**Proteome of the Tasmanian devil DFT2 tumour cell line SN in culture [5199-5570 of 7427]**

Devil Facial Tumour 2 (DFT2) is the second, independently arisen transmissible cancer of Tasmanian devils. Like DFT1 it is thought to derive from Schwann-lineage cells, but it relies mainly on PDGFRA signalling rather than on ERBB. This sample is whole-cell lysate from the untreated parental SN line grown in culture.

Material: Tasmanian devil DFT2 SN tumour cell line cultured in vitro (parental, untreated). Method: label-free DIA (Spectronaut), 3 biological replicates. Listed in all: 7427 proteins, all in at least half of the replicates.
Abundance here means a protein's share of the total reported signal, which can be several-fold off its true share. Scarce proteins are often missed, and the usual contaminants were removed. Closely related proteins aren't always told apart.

Ubiquitin associated and SH3 domain containing B (UBASH3B): 9.1 ppm; Ras homolog family member G (LOC100925648): 9.1 ppm; G kinase anchoring protein 1 (GKAP1): 9.1 ppm; Methenyltetrahydrofolate synthase domain-containing protein (MTHFSD): 9.1 ppm; Autophagy related 16 like 1 (ATG16L1): 9.1 ppm; Tousled like kinase 2 (TLK2): 9.1 ppm; Proline rich mitotic checkpoint control factor (PRCC): 9.1 ppm; Inter-alpha-trypsin inhibitor heavy chain 4 (LOC100932429): 9.1 ppm; Spindle and kinetochore-associated protein 2 (SKA2): 9.1 ppm; NACC family member 2 (NACC2): 9.1 ppm; Deoxynucleotidyltransferase terminal-interacting protein 1 (DNTTIP1): 9.1 ppm; Mitochondrial tRNA-specific 2-thiouridylase 1 (TRMU): 9.1 ppm; Dihydrouridine synthase 2 (DUS2): 9.1 ppm; RRM domain-containing protein (RBM43): 9.1 ppm; ERCC excision repair 4, endonuclease catalytic subunit (ERCC4): 9.1 ppm; CCAAT enhancer binding protein beta (CEBPB): 9.1 ppm; Syntaxin binding protein 4 (STXBP4): 9.1 ppm; Thyroid hormone receptor interactor 10 (TRIP10): 9.1 ppm; Myotubularin related protein 10 (MTMR10): 9.1 ppm; Exportin 6 (XPO6): 9.1 ppm; Uncharacterized protein (WDR45): 9.1 ppm; Wiskott-Aldrich syndrome protein family member (LOC100934823): 9.1 ppm.
Protein-tyrosine sulfotransferase (TPST1): 9.1 ppm; YEATS domain containing 4 (YEATS4): 9.1 ppm, seen in 2 of 3; Cytochrome c oxidase assembly protein COX16 homolog, mitochondrial (COX16): 9.1 ppm; DnaJ heat shock protein family (Hsp40) member B5 (DNAJB5): 9.1 ppm; BMI1 proto-oncogene, polycomb ring finger (BMI1): 9 ppm; Coiled-coil domain containing 137 (CCDC137): 9 ppm; Rho GTPase activating protein 10 (ARHGAP10): 9 ppm; Oxysterol-binding protein (OSBPL5): 9 ppm; Solute carrier family 39 member 14 (SLC39A14): 9 ppm; Glucose-fructose oxidoreductase domain containing 2 (GFOD2): 9 ppm; Spindle and kinetochore-associated protein 1 (SKA1): 9 ppm; EGF like domain multiple 8 (EGFL8): 9 ppm; Pleckstrin homology domain containing A5 (PLEKHA5): 9 ppm; Microsomal triglyceride transfer protein large subunit (MTTP): 9 ppm; Ribonuclease P/MRP subunit p38 (RPP38): 9 ppm; ABC transporter domain-containing protein (ABCD1): 9 ppm; Solute carrier family 25 member 44 (SLC25A44): 9 ppm; Amyloid beta precursor protein binding family B member 1 (APBB1): 9 ppm; Histone-lysine N-methyltransferase EZH2 (EZH2): 9 ppm; Centrin 3 (CETN3): 9 ppm; Inositol-tetrakisphosphate 1-kinase (ITPK1): 9 ppm; E3 ubiquitin-protein ligase (ITCH): 9 ppm.
PHD finger protein 3 (PHF3): 9 ppm; 2-oxoglutarate and iron dependent oxygenase domain containing 3 (OGFOD3): 9 ppm; N-alpha-acetyltransferase 30, NatC catalytic subunit (NAA30): 8.9 ppm; TBC1 domain containing kinase (TBCK): 8.9 ppm; V-type proton ATPase subunit a (TCIRG1): 8.9 ppm; Rap associating with DIL domain (RADIL): 8.9 ppm, seen in 2 of 3; AMP deaminase (AMPD3): 8.9 ppm, seen in 2 of 3; non-specific serine/threonine protein kinase (MAST2): 8.9 ppm; TM2 domain containing 3 (TM2D3): 8.9 ppm; POU domain protein (POU3F2): 8.9 ppm; procollagen-lysine 5-dioxygenase (PLOD2): 8.9 ppm; Ubiquitin carboxyl-terminal hydrolase (USP15): 8.9 ppm; Vezatin (VEZT): 8.9 ppm; MLLT1 super elongation complex subunit (MLLT1): 8.9 ppm; ArfGAP with GTPase domain, ankyrin repeat and PH domain 3 (AGAP3): 8.9 ppm; Protein Churchill (CHURC1): 8.9 ppm; Palmitoyltransferase (ZDHHC5): 8.9 ppm; SWI/SNF related, matrix associated, actin dependent regulator of chromatin, subfamily a, member 2 (SMARCA2): 8.9 ppm; POU domain protein (POU2F1): 8.9 ppm; Staufen double-stranded RNA binding protein 2 (STAU2): 8.9 ppm; La ribonucleoprotein 6, translational regulator (LARP6): 8.9 ppm; RNA/RNP complex-1-interacting phosphatase (DUSP11): 8.9 ppm.
Transcription initiation factor IIA gamma chain (GTF2A2): 8.9 ppm; Protein tyrosine phosphatase 4A1 (PTP4A1): 8.9 ppm; Myosin ID (MYO1D): 8.9 ppm; Epoxide hydrolase 4 (EPHX4): 8.8 ppm; Src homology 2 domain containing F (SHF): 8.8 ppm; Ganglioside induced differentiation associated protein 2 (GDAP2): 8.8 ppm; CTD nuclear envelope phosphatase 1 (CTDNEP1): 8.8 ppm; Oxysterol-binding protein (OSBPL1A): 8.8 ppm; Mediator of RNA polymerase II transcription subunit 19 (MED19): 8.8 ppm; BSD domain containing 1 (BSDC1): 8.8 ppm; SH3 domain binding protein 2 (SH3BP2): 8.8 ppm, seen in 2 of 3; Protocadherin 9 (PCDH9): 8.8 ppm; Calmodulin regulated spectrin associated protein 1 (CAMSAP1): 8.8 ppm; Ras responsive element binding protein 1 (RREB1): 8.8 ppm; DENN domain containing 6A (DENND6A): 8.8 ppm; Zinc transporter (SLC30A5): 8.8 ppm; Sema domain-containing protein (SEMA6D): 8.8 ppm; Centrosome-associated protein CEP250 (CEP250): 8.8 ppm; Myocardin related transcription factor B (MRTFB): 8.8 ppm; High mobility group 20A (HMG20A): 8.8 ppm; Cell cycle checkpoint control protein (RAD9A): 8.8 ppm; Ashwin (C2orf49): 8.8 ppm.
Chromosome 6 open reading frame 120 (C6orf120): 8.7 ppm; alpha-mannosidase (MAN2C1): 8.7 ppm; SAM domain-containing protein (LOC100924681): 8.7 ppm; Putative glycerol kinase 5 (GK5): 8.7 ppm; STING ER exit protein (STEEP1): 8.7 ppm; POZ/BTB and AT hook containing zinc finger 1 (A0A7N4P656): 8.7 ppm; non-specific serine/threonine protein kinase (STK11): 8.7 ppm; Mab-21 domain containing 2 (MB21D2): 8.7 ppm; Protein inhibitor of activated STAT 2 (PIAS2): 8.7 ppm; Solute carrier family 25 member 32 (SLC25A32): 8.7 ppm; Phosphoglycerate mutase (BPGM): 8.7 ppm; Zinc finger protein 462 (ZNF462): 8.7 ppm; Fatty acid desaturase 3 (FADS3): 8.7 ppm; Nuclear receptor coactivator (NCOA3): 8.7 ppm; Polyamine oxidase (PAOX): 8.7 ppm; C3H1-type domain-containing protein (A0A7N4V575): 8.7 ppm; Citron Rho-interacting kinase (CIT): 8.7 ppm; Zinc finger protein 260-like (LOC111720122): 8.7 ppm; SRY-box transcription factor 5 (SOX5): 8.7 ppm; Signal transducer and activator of transcription (STAT2): 8.7 ppm; Metallophosphoesterase domain containing 2 (MPPED2): 8.7 ppm; Nudix hydrolase domain-containing protein (A0A7N4P054): 8.7 ppm.
Mitochondrial transcription rescue factor 1 (MTRES1): 8.7 ppm; Inactive rhomboid protein (RHBDF1): 8.7 ppm; LIM domain binding 1 (LDB1): 8.7 ppm; Transmembrane protein 260 (A0A7N4PS66): 8.6 ppm; ubiquitinyl hydrolase 1 (OTUD5): 8.6 ppm; Ankyrin repeat and sterile alpha motif domain containing 1A (ANKS1A): 8.6 ppm; EF-hand calcium binding domain 14 (EFCAB14): 8.6 ppm; UTP23 small subunit processome component (UTP23): 8.6 ppm; alpha-1,2-Mannosidase (MAN1A1): 8.6 ppm; GTP binding protein 10 (GTPBP10): 8.6 ppm; Ubiquitin conjugating enzyme E2 J2 (UBE2J2): 8.6 ppm; Protein SAAL1 (SAAL1): 8.6 ppm; Choline transporter-like protein (SLC44A2): 8.6 ppm; ubiquitinyl hydrolase 1 (BAP1): 8.6 ppm; Maternal embryonic leucine zipper kinase (MELK): 8.6 ppm; CXXC finger protein 5 (CXXC5): 8.6 ppm; RAB33A, member RAS oncogene family (RAB33A): 8.6 ppm; Anaphase-promoting complex subunit 2 (ANAPC2): 8.6 ppm; Sodium/potassium-transporting ATPase subunit beta (ATP1B1): 8.6 ppm; Leucine rich repeats and calponin homology domain containing 4 (LRCH4): 8.6 ppm; Transcription factor AP-2-alpha (TFAP2A): 8.6 ppm; Association with the SNF1 complex (ASC) domain-containing protein (PRKAB2): 8.6 ppm.
Serum response factor-binding protein 1 (SRFBP1): 8.6 ppm; YEATS domain containing 2 (YEATS2): 8.6 ppm; CKLF like MARVEL transmembrane domain containing 7 (CMTM7): 8.6 ppm; Sulfatase modifying factor 1 (SUMF1): 8.6 ppm; Regulator of G protein signaling 14 (RGS14): 8.6 ppm; Protein CUSTOS (C1H12orf43): 8.6 ppm; PNN interacting serine and arginine rich protein (PNISR): 8.5 ppm; Aldehyde dehydrogenase (ALDH3B1): 8.5 ppm; Coiled-coil domain containing 115 (LOC105749673): 8.5 ppm; glutaminyl-peptide cyclotransferase (QPCTL): 8.5 ppm; NSL1 component of MIS12 kinetochore complex (NSL1): 8.5 ppm; Oxysterol-binding protein (OSBPL6): 8.5 ppm; Poly(A) binding protein interacting protein 2 (PAIP2): 8.5 ppm; Ubiquitin specific peptidase 25 (USP25): 8.5 ppm; Diacylglycerol kinase (DGKQ): 8.5 ppm; Leukocyte receptor cluster member 8 (LENG8): 8.5 ppm; Cytochrome c oxidase assembly protein COX20, mitochondrial (COX20): 8.5 ppm; Motile sperm domain containing 2 (MOSPD2): 8.5 ppm; Protein phosphatase 6 regulatory subunit 1 (PPP6R1): 8.5 ppm; DNA topoisomerase (TOP3A): 8.5 ppm; AVL9 cell migration associated (AVL9): 8.5 ppm; Regulatory factor X2 (RFX2): 8.5 ppm.
tRNA (adenine(58)-N(1))-methyltransferase catalytic subunit TRMT61A (TRMT61A): 8.5 ppm; Sorbin and SH3 domain containing 3 (SORBS3): 8.5 ppm; Acyl-CoA thioester hydrolase/bile acid-CoA amino acid N-acetyltransferase domain-containing protein (DNAL1): 8.5 ppm; Bromodomain adjacent to zinc finger domain 2B (BAZ2B): 8.5 ppm; PHD finger protein 12 (PHF12): 8.5 ppm; AP-4 complex subunit mu-1 (AP4M1): 8.5 ppm; Phosphoinositide phospholipase C (PLCD1): 8.5 ppm; Peroxisomal trans-2-enoyl-CoA reductase (PECR): 8.4 ppm; Lethal(3)malignant brain tumor-like protein 2 (L3MBTL2): 8.4 ppm; SET domain bifurcated histone lysine methyltransferase 1 (SETDB1): 8.4 ppm; RAS related 2 (RRAS2): 8.4 ppm; Mitochondrial ribosomal protein L20 (MRPL20): 8.4 ppm; Glycosyltransferase 1 domain containing 1 (GLT1D1): 8.4 ppm; CASTOR1 N-terminal domain-containing protein (A0A7N4P7F0): 8.4 ppm; ER lumen protein-retaining receptor (KDELR3): 8.4 ppm; MCL1 apoptosis regulator, BCL2 family member (MCL1): 8.4 ppm; Collagen type XVI alpha 1 chain (COL16A1): 8.4 ppm; HTH La-type RNA-binding domain-containing protein (LARP4B): 8.4 ppm; Protein kinase domain-containing protein (LMTK2): 8.4 ppm; Slit guidance ligand 2 (SLIT2): 8.4 ppm, seen in 2 of 3; Eva-1 homolog B (EVA1B): 8.4 ppm; Cysteine protease (ATG4A): 8.4 ppm.
6-pyruvoyl tetrahydrobiopterin synthase (PTS): 8.4 ppm; Bridging integrator 3 (BIN3): 8.4 ppm; Shroom family member 2 (SHROOM2): 8.4 ppm; 5'-(N(7)-methylguanosine 5'-triphospho)-[mRNA] hydrolase (DCP1B): 8.4 ppm; Formin homology 2 domain containing 3 (FHOD3): 8.4 ppm; non-specific serine/threonine protein kinase (CSNK1G1): 8.4 ppm; Zinc finger homeobox 3 (ZFHX3): 8.4 ppm; Tyrosine-protein kinase receptor (IGF1R): 8.4 ppm; MAD2L1 binding protein (MAD2L1BP): 8.3 ppm; Glycerol-3-phosphate acyltransferase 4 (GPAT4): 8.3 ppm; Sperm associated antigen 1 (SPAG1): 8.3 ppm; Tyrosyl-DNA phosphodiesterase 1 (TDP1): 8.3 ppm; HAUS augmin-like complex subunit 6 N-terminal domain-containing protein (HAUS6): 8.3 ppm; Zinc finger protein 407 (ZNF407): 8.3 ppm; DNA-directed RNA polymerase RBP11-like dimerisation domain-containing protein (POLR2J): 8.3 ppm; WD repeat domain 13 (WDR13): 8.3 ppm; Envelope protein pan-Mars-Env2 (LOC100918570): 8.3 ppm; Succinate dehydrogenase assembly factor 2, mitochondrial (SDHAF2): 8.3 ppm; Cell division cycle 20 (CDC20): 8.3 ppm; Solute carrier family 15 member 4 (SLC15A4): 8.3 ppm; Neogenin 1 (NEO1): 8.3 ppm; Calpain small subunit 2 (CAPNS2): 8.3 ppm.
M-phase specific PLK1 interacting protein (MPLKIP): 8.3 ppm; Metal transporter (CNNM4): 8.3 ppm; Organic solute carrier partner 1 (OSCP1): 8.3 ppm; Zinc finger and BTB domain containing 2 (ZBTB2): 8.3 ppm; Trafficking protein particle complex 9 (TRAPPC9): 8.3 ppm; Peroxisomal biogenesis factor 26 (PEX26): 8.3 ppm; Kinesin family member 13A (KIF13A): 8.3 ppm; STARD3 N-terminal like (STARD3NL): 8.3 ppm; LPS responsive beige-like anchor protein (LRBA): 8.3 ppm; SECIS binding protein 2 like (SECISBP2L): 8.2 ppm; TatD DNase domain containing 3 (TATDN3): 8.2 ppm; Transmembrane protein 120A (TMEM120A): 8.2 ppm; Helicase, lymphoid specific (HELLS): 8.2 ppm; protein-tyrosine-phosphatase (PTPN5): 8.2 ppm; Aminotransferase class I/classII domain-containing protein (AADAT): 8.2 ppm; Cell cycle progression 1 (CCPG1): 8.2 ppm; BAG cochaperone 3 (BAG3): 8.2 ppm; Prostaglandin reductase 1 (PTGR1): 8.2 ppm; TEPSIN adaptor related protein complex 4 accessory protein (TEPSIN): 8.2 ppm; ADAM metallopeptidase with thrombospondin type 1 motif 4 (ADAMTS4): 8.2 ppm; ADP/ATP translocase (SLC25A4): 8.2 ppm; Putative WW-binding domain-containing protein (C1H9orf40): 8.2 ppm.
Replication termination factor 2 (RTF2): 8.2 ppm; Rho GTPase activating protein 31 (ARHGAP31): 8.2 ppm; CD81 molecule (CD81): 8.2 ppm; GPN-loop GTPase 2 (GPN2): 8.2 ppm; HEAT repeat containing 5A (HEATR5A): 8.1 ppm; Caspase family p20 domain-containing protein (LOC100927532): 8.1 ppm; DUF3715 domain-containing protein (TASOR2): 8.1 ppm; TSC22 domain family member 4 (TSC22D4): 8.1 ppm; Selenoprotein K (SELENOK): 8.1 ppm, seen in 2 of 3; Macoilin (MACO1): 8.1 ppm; IF rod domain-containing protein (NEFL): 8.1 ppm, seen in 2 of 3; D-glutamate cyclase (DGLUCY): 8.1 ppm; Kinesin family member 1B (KIF1B): 8.1 ppm; Semaphorin 3A (SEMA3A): 8.1 ppm; Bifunctional apoptosis regulator (BFAR): 8.1 ppm; E74 like ETS transcription factor 2 (ELF2): 8.1 ppm; non-specific serine/threonine protein kinase (SIK3): 8.1 ppm; Methyltransferase like 17 (METTL17): 8.1 ppm; Ras association (RalGDS/AF-6) and pleckstrin homology domains 1 (RAPH1): 8.1 ppm; Cell adhesion associated, oncogene regulated (CDON): 8 ppm; EEF1A lysine methyltransferase 2 (EEF1AKMT2): 8 ppm; Protein phosphatase 4 regulatory subunit 4 (PPP4R4): 8 ppm.
RING-type E3 ubiquitin transferase (RNF170): 8 ppm; CD99 molecule (Xg blood group) (CD99): 8 ppm; CLK4 associating serine/arginine rich protein (CLASRP): 8 ppm; Poly(ADP-ribose) polymerase family member 12 (LOC100931944): 8 ppm; Zinc finger SWIM-type containing 8 (ZSWIM8): 8 ppm; TRAF family member associated NFKB activator (TANK): 8 ppm; Microtubule associated protein 1A (A0A7N4P176): 8 ppm; LIM domain kinase 2 (LIMK2): 8 ppm; ArfGAP with GTPase domain, ankyrin repeat and PH domain 1 (AGAP1): 8 ppm; F-box protein 28 (FBXO28): 8 ppm; Glucocorticoid receptor (NR3C1): 8 ppm; Glutathione S-transferase C-terminal domain-containing protein (GSTCD): 8 ppm; Hydroxysteroid 17-beta dehydrogenase 6 (HSD17B6): 8 ppm; Lymphotoxin beta receptor (LTBR): 8 ppm; Bcl-2-like protein 1 (BCL2L1): 8 ppm; 1-alkyl-2-acetylglycerophosphocholine esterase (PLA2G7): 8 ppm; DNA helicase (CHD3): 8 ppm; Protein AMBP (AMBP): 8 ppm; Alpha-1,3-mannosyl-glycoprotein 4-beta-N-acetylglucosaminyltransferase B (MGAT4B): 8 ppm; Myocyte enhancer factor 2D (MEF2D): 8 ppm; Copine 2 (CPNE2): 8 ppm; Origin recognition complex subunit 5 (ORC5): 8 ppm.
[histone H3]-lysine(36) N-trimethyltransferase (SETD2): 8 ppm; BCL9 like (BCL9L): 8 ppm; F-box protein 42 (FBXO42): 8 ppm; Transmembrane BAX inhibitor motif containing 4 (TMBIM4): 8 ppm; FAM86 N-terminal domain-containing protein (EEF2KMT): 7.9 ppm; Synapsin I (SYN1): 7.9 ppm; Pyridine nucleotide-disulfide oxidoreductase domain-containing protein 1 (PYROXD1): 7.9 ppm; Tumor necrosis factor receptor superfamily member 6 (FAS): 7.9 ppm; Cyclic AMP-dependent transcription factor ATF-7 (ATF7): 7.9 ppm; Peroxisomal membrane protein PEX16 (PEX16): 7.9 ppm; TBC1 domain family member 2B (TBC1D2B): 7.9 ppm; Myocardin related transcription factor A (MRTFA): 7.9 ppm; COMM domain-containing protein (COMMD6): 7.9 ppm; PDZ domain containing ring finger 3 (PDZRN3): 7.9 ppm; Signal peptide peptidase like 2B (SPPL2B): 7.9 ppm; Crystallin lambda 1 (CRYL1): 7.9 ppm; phosphorylase kinase (PHKG2): 7.9 ppm; SCAN box domain-containing protein (A0A7N4PN73): 7.9 ppm; TRAF-type zinc finger domain containing 1 (TRAFD1): 7.9 ppm; receptor protein-tyrosine kinase (DDR2): 7.9 ppm; Lysine demethylase 1B (KDM1B): 7.8 ppm; Nucleoside diphosphate kinase-like domain-containing protein (LOC105750810): 7.8 ppm.
Ras like without CAAX 1 (RIT1): 7.8 ppm; DMAP1-binding domain-containing protein (DIP2A): 7.8 ppm; Microtubule associated protein 1B (MAP1B): 7.8 ppm; Vacuolar protein sorting-associated protein 52 homolog (VPS52): 7.8 ppm; AP complex subunit sigma (AP4S1): 7.8 ppm; Myelin protein P0 (MPZ): 7.8 ppm; Pyroglutamyl-peptidase I (PGPEP1): 7.8 ppm; Heat shock transcription factor 1 (HSF1): 7.8 ppm; Phosphatidylinositol 4-kinase beta (PI4KB): 7.8 ppm; [histone H3]-trimethyl-L-lysine(9) demethylase (KDM4A): 7.8 ppm; Rab interacting lysosomal protein like 2 (RILPL2): 7.8 ppm, seen in 2 of 3; TNF receptor-associated factor (TRAF5): 7.8 ppm; Transmembrane protein 68 (TMEM68): 7.8 ppm; Protein MTO1 homolog, mitochondrial (MTO1): 7.8 ppm; ADP ribosylation factor like GTPase 5B (ARL5B): 7.8 ppm; CWC25 spliceosome associated protein homolog (CWC25): 7.8 ppm; Transcriptional and immune response regulator (TCIM): 7.8 ppm; Small integral membrane protein 12 (A0A7N4P1N5): 7.7 ppm; N-acetylneuraminate pyruvate lyase (NPL): 7.7 ppm; Lipid droplet-associated hydrolase (G3VXC6): 7.7 ppm; MSL complex subunit 1 (MSL1): 7.7 ppm; BUD13 homolog (BUD13): 7.7 ppm.
Polyprenol reductase (SRD5A3): 7.7 ppm; Abhydrolase domain containing 5, lysophosphatidic acid acyltransferase (ABHD5): 7.7 ppm; Palmitoyltransferase (ZDHHC4): 7.7 ppm; 5'-nucleotidase domain containing 3 (NT5DC3): 7.7 ppm; 2-methoxy-6-polyprenyl-1,4-benzoquinol methylase, mitochondrial (COQ5): 7.7 ppm; BRCT domain-containing protein (LOC100913881): 7.7 ppm; Mitochondrial transcription termination factor 3 (MTERF3): 7.7 ppm; calcium/calmodulin-dependent protein kinase (CAMK2D): 7.7 ppm; Kin17 DNA and RNA binding protein (KIN): 7.7 ppm; DNA-(apurinic or apyrimidinic site) endonuclease (APEX2): 7.7 ppm; CREB regulated transcription coactivator 1 (CRTC1): 7.6 ppm; Pantothenate kinase 3 (PANK3): 7.6 ppm; X-linked inhibitor of apoptosis (XIAP): 7.6 ppm; Cytochrome c oxidase assembly factor COX18 (COX18): 7.6 ppm; tRNA 4-demethylwyosine synthase (AdoMet-dependent) (LOC100918039): 7.6 ppm; [tau protein] kinase (G3VDH5): 7.6 ppm; Retinoic acid receptor gamma (RARG): 7.6 ppm; Mothers against decapentaplegic homolog (SMAD3): 7.6 ppm; Chromosome 19 open reading frame 47 (C19orf47): 7.6 ppm; Presenilin (PSEN2): 7.6 ppm; Mis18 domain-containing protein (MIS18A): 7.6 ppm; ADP ribosylation factor like GTPase 4C (ARL4C): 7.6 ppm.
General transcription factor IIIC subunit 5 (GTF3C5): 7.6 ppm; Eukaryotic translation initiation factor 4E nuclear import factor 1 (G3WJI1): 7.6 ppm; Acyl-coenzyme A oxidase (LOC100926515): 7.6 ppm; RING-type E3 ubiquitin transferase (RC3H1): 7.6 ppm; Zinc finger protein 618 (ZNF618): 7.6 ppm; Maestro heat like repeat family member 1 (MROH1): 7.6 ppm; AKT interacting protein (AKTIP): 7.6 ppm; Adhesion G protein-coupled receptor L2 (ADGRL2): 7.6 ppm; SH3 domain-binding protein 5 (SH3BP5L): 7.6 ppm; Diacylglycerol kinase (DGKZ): 7.6 ppm; Capping protein regulator and myosin 1 linker 1 (CARMIL1): 7.6 ppm; KH homology domain-containing protein 4 (KHDC4): 7.6 ppm; Sorting nexin 15 (SNX15): 7.6 ppm; PRELI domain containing 2 (PRELID2): 7.6 ppm; Ubiquitin specific peptidase 19 (USP19): 7.6 ppm; Elongator complex protein 4 (ELP4): 7.5 ppm; Ig-like domain-containing protein (FCGR2B): 7.5 ppm; 5-demethoxyubiquinone hydroxylase, mitochondrial (COQ7): 7.5 ppm; HAUS augmin like complex subunit 1 (HAUS1): 7.5 ppm; Helicase like transcription factor (HLTF): 7.5 ppm; KIAA1755 (KIAA1755): 7.5 ppm; Ubiquinol-cytochrome-c reductase complex assembly factor 3 (UQCC3): 7.5 ppm.
DGCR8 microprocessor complex subunit (DGCR8): 7.5 ppm; WD repeat-containing protein 89 (WDR89): 7.5 ppm; Hexosyltransferase (CHPF): 7.5 ppm; receptor protein-tyrosine kinase (A0A7N4NV98): 7.5 ppm; Protein kintoun (DNAAF2): 7.5 ppm; Transmembrane protein 222 (TMEM222): 7.5 ppm; Importin 8 (IPO8): 7.5 ppm; REST corepressor 3 (RCOR3): 7.5 ppm; Inositol 1,4,5-trisphosphate receptor (ITPR2): 7.5 ppm; Ubiquitin-associated domain-containing protein 1 (UBAC1): 7.5 ppm; Nucleolar protein with MIF4G domain 1 (NOM1): 7.5 ppm; Chromosome 7 open reading frame 25 (C7orf25): 7.5 ppm; Nuclear receptor binding SET domain protein 3 (NSD3): 7.5 ppm; SS nuclear autoantigen 1 (SSNA1): 7.5 ppm; F-box and leucine rich repeat protein 18 (FBXL18): 7.5 ppm; Exoribonuclease 1 (ERI1): 7.5 ppm; Mediator of RNA polymerase II transcription subunit 7 (MED7): 7.5 ppm; Serine/threonine/tyrosine interacting protein (STYX): 7.5 ppm; MORC family CW-type zinc finger 3 (MORC3): 7.5 ppm; DNA-directed RNA polymerase subunit (POLR1F): 7.5 ppm.